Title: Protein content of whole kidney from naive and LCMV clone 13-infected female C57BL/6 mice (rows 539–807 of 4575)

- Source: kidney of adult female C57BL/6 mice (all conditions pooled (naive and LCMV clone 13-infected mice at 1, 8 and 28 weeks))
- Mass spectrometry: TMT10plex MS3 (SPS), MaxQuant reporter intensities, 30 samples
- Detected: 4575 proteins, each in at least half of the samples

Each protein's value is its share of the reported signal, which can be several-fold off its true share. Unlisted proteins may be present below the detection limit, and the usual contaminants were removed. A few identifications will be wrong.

rank	symbol	share (%)	seen in
539	Ahcyl2	0.035	30/30
540	Samm50	0.035	30/30
541	Iars2	0.035	30/30
542	Gstm5	0.035	30/30
543	Afg3l2	0.035	30/30
544	Ugt3a2	0.035	30/30
545	Pnp	0.035	30/30
546	Kars1	0.034	30/30
547	Ndufb11	0.034	30/30
548	Epb41l3	0.034	30/30
549	Slc4a1	0.034	30/30
550	Rps8	0.034	30/30
551	Npm1	0.034	30/30
552	Rpl18a	0.034	30/30
553	Hnrnpm	0.034	30/30
554	Crat	0.034	30/30
555	Miox	0.034	30/30
556	Nono	0.034	30/30
557	Npepps	0.034	30/30
558	Slc22a8	0.034	30/30
559	Agxt2	0.033	30/30
560	Lasp1	0.033	30/30
561	Fxyd2	0.033	30/30
562	Atp6v0d1	0.033	30/30
563	Prdx4	0.033	30/30
564	Rab14	0.033	30/30
565	Cyp2j5	0.033	30/30
566	Psmd3	0.033	30/30
567	Atp6v1c1	0.033	30/30
568	Ca3	0.032	30/30
569	Myo7b	0.032	30/30
570	Abhd14b	0.032	30/30
571	Rap1b	0.032	30/30
572	H1-5	0.032	30/30
573	Gpd2	0.032	30/30
574	Cct6a	0.032	30/30
575	Gm2a	0.032	30/30
576	Gstt2	0.032	30/30
577	Ppp1ca	0.032	30/30
578	Atp5mg	0.032	30/30
579	Ndufs4	0.032	30/30
580	Atp5f1d	0.032	30/30
581	Bcat2	0.032	30/30
582	Bgn	0.031	30/30
583	Galm	0.031	30/30
584	Bcam	0.031	30/30
585	Tst	0.031	30/30
586	Ank3	0.031	30/30
587	Erlin2	0.031	30/30
588	Ctsb	0.031	30/30
589	Lama5	0.031	30/30
590	Cmpk1	0.031	30/30
591	Cyb5r3	0.031	30/30
592	Nqo1	0.031	30/30
593	Amacr	0.031	30/30
594	Sfpq	0.031	30/30
595	Macf1	0.031	30/30
596	Myl12b	0.031	30/30
597	Acot13	0.03	30/30
598	Rpl17	0.03	30/30
599	Rab7a	0.03	30/30
600	Hpd	0.03	30/30
601	Rab10	0.03	30/30
602	Timm44	0.03	30/30
603	Abcg2	0.03	30/30
604	Ppa1	0.03	30/30
605	Adk	0.03	30/30
606	Folh1	0.03	30/30
607	Ctnnb1	0.03	30/30
608	Haao	0.03	30/30
609	Hnrnpl	0.03	30/30
610	St13	0.03	30/30
611	Gpx4	0.03	30/30
612	Fgb	0.03	30/30
613	Krt18	0.029	30/30
614	Acnat1	0.029	30/30
615	Gsr	0.029	30/30
616	Lmnb2	0.029	30/30
617	Tpmt	0.029	30/30
618	Rpl10a	0.029	30/30
619	Retsat	0.029	30/30
620	Aars1	0.029	30/30
621	Hyou1	0.029	30/30
622	Ube2n	0.029	30/30
623	Adh1	0.029	30/30
624	Ighm	0.029	30/30
625	Gldc	0.029	30/30
626	Fhl1	0.029	30/30
627	Cda	0.029	30/30
628	Eif3a	0.028	30/30
629	Acot9/Acot10	0.028	30/30
630	Ndufb5	0.028	30/30
631	Mlec	0.028	30/30
632	Lad1	0.028	30/30
633	Mecp2	0.028	30/30
634	Pygb	0.028	30/30
635	Usp5	0.028	30/30
636	Psmc3	0.028	30/30
637	Cct4	0.028	30/30
638	Serpina1b	0.028	30/30
639	Hsdl2	0.028	30/30
640	Xylb	0.028	30/30
641	Kmo	0.028	30/30
642	Bdh2	0.028	30/30
643	Txnrd1	0.028	30/30
644	Ssb	0.028	30/30
645	Hint2	0.028	30/30
646	Dcxr	0.028	30/30
647	Psma6	0.028	30/30
648	Gstp1/Gstp2	0.028	30/30
649	Cp	0.027	30/30
650	Pcbd1	0.027	30/30
651	Mug1/Mug2	0.027	30/30
652	Actr2	0.027	30/30
653	Epcam	0.027	30/30
654	Ephx1	0.027	30/30
655	Gcat	0.027	30/30
656	Shmt1	0.027	30/30
657	Nipsnap1	0.027	30/30
658	Snrpd1	0.027	30/30
659	Mpc2	0.027	30/30
660	Acad8	0.026	30/30
661	Eif2s2	0.026	30/30
662	Ddx1	0.026	30/30
663	Aldh3a2	0.026	30/30
664	Eif2s3x/Eif2s3y	0.026	30/30
665	Col6a2	0.026	30/30
666	Hacl1	0.026	30/30
667	Gnai2	0.026	30/30
668	Ahsg	0.026	30/30
669	Aqp1	0.026	30/30
670	Rpn2	0.026	30/30
671	Dglucy	0.026	30/30
672	Tardbp	0.026	30/30
673	Gsto1	0.026	30/30
674	Itpr1	0.026	30/30
675	Rpl12	0.026	30/30
676	Serpinb6	0.026	30/30
677	Gipc2	0.026	30/30
678	Suox	0.026	30/30
679	Ctsz	0.026	30/30
680	Cltb	0.026	30/30
681	Atp6v0a2	0.026	30/30
682	Ddx39b	0.026	30/30
683	Glo1	0.025	30/30
684	Glg1	0.025	30/30
685	Plpbp	0.025	30/30
686	Fggy	0.025	30/30
687	Ptms	0.025	30/30
688	Arhgap1	0.025	30/30
689	Fabp3	0.025	30/30
690	Gclm	0.025	30/30
691	Myo1d	0.025	30/30
692	Hsph1	0.025	30/30
693	Paics	0.025	30/30
694	Psmd1	0.025	30/30
695	Ddb1	0.025	30/30
696	Susd2	0.025	30/30
697	Ywhaq	0.025	30/30
698	Ganab	0.025	30/30
699	Ckmt1	0.025	30/30
700	Hnrnpc	0.025	30/30
701	Ndufb10	0.025	30/30
702	Fahd2a	0.025	30/30
703	Septin7	0.025	30/30
704	Ap1g1	0.024	30/30
705	Hp1bp3	0.024	30/30
706	Psmd2	0.024	30/30
707	Ddx3x/D1Pas1	0.024	30/30
708	Agrn	0.024	30/30
709	Coro1b	0.024	30/30
710	Rsu1	0.024	30/30
711	Slc23a1	0.024	30/30
712	Lyz2	0.024	30/30
713	Serpina1c/Serpina1a	0.024	20/30
714	Hnrnpab	0.024	30/30
715	Atp5if1	0.024	30/30
716	Ndufa7	0.024	30/30
717	Hnrnpa0	0.024	30/30
718	Itga1	0.024	30/30
719	Hnrnpf	0.024	30/30
720	Ces1f	0.024	30/30
721	Dhrs1	0.024	30/30
722	Hnrnph1	0.024	30/30
723	Serpinh1	0.024	30/30
724	Cav1	0.024	30/30
725	Tjp1	0.024	30/30
726	Blvra	0.024	30/30
727	Kng1	0.023	30/30
728	Clta	0.023	30/30
729	Krt7	0.023	30/30
730	Coq9	0.023	30/30
731	Vwa5a	0.023	30/30
732	Ugdh	0.023	30/30
733	Sumo2	0.023	20/30
734	Fech	0.023	30/30
735	Atp6v1d	0.023	30/30
736	Psmc2	0.023	30/30
737	Sars1	0.023	30/30
738	Mtx1	0.023	30/30
739	Add1	0.023	30/30
740	Syncrip	0.023	30/30
741	Slc25a1	0.023	30/30
742	Uap1l1	0.023	30/30
743	Prxl2a	0.023	30/30
744	Rpl21	0.023	30/30
745	Fkbp4	0.023	30/30
746	Rpl23	0.023	30/30
747	Apoo	0.023	30/30
748	Rab5c	0.023	30/30
749	Aspa	0.023	30/30
750	Acsm5	0.022	30/30
751	Vars1	0.022	30/30
752	Ndufa8	0.022	30/30
753	Acox3	0.022	30/30
754	Psma1	0.022	30/30
755	Coro1c	0.022	30/30
756	Myh14	0.022	30/30
757	Pura	0.022	30/30
758	Xpo1	0.022	30/30
759	Mpp1	0.022	30/30
760	Pabpc1	0.022	30/30
761	Septin11	0.022	30/30
762	Alpl	0.022	30/30
763	Rtcb	0.022	30/30
764	P01864	0.022	30/30
765	Slc22a12	0.022	30/30
766	Anxa11	0.022	30/30
767	Acadsb	0.022	30/30
768	Srsf1	0.022	30/30
769	Dnm2	0.022	30/30
770	Dnajc3	0.022	30/30
771	Lims1	0.022	30/30
772	Eif3c	0.022	30/30
773	Ces2c	0.022	30/30
774	Prps2	0.022	30/30
775	Gdi1	0.022	30/30
776	Uqcrq	0.021	30/30
777	Slc3a1	0.021	30/30
778	Fgg	0.021	30/30
779	Tomm70	0.021	30/30
780	Fga	0.021	30/30
781	Epb41	0.021	30/30
782	Rps12	0.021	30/30
783	Lamb2	0.021	30/30
784	Rpl11	0.021	30/30
785	Itga6	0.021	30/30
786	Slc25a15	0.021	30/30
787	Slc6a18	0.021	30/30
788	Lima1	0.021	30/30
789	Atad3a	0.021	30/30
790	Ctnnd1	0.021	30/30
791	Snx2	0.021	30/30
792	Hoga1	0.021	30/30
793	Npl	0.021	30/30
794	Snrnp200	0.021	30/30
795	Stt3a	0.021	30/30
796	Csrp2	0.02	30/30
797	Pals2	0.02	30/30
798	Acat2	0.02	30/30
799	Phpt1	0.02	30/30
800	Clint1	0.02	30/30
801	Nid2	0.02	30/30
802	Sar1b	0.02	30/30
803	Fus	0.02	30/30
804	Osbp	0.02	30/30
805	Echdc2	0.02	30/30
806	Tmt1b	0.02	30/30
807	Dhx9	0.02	30/30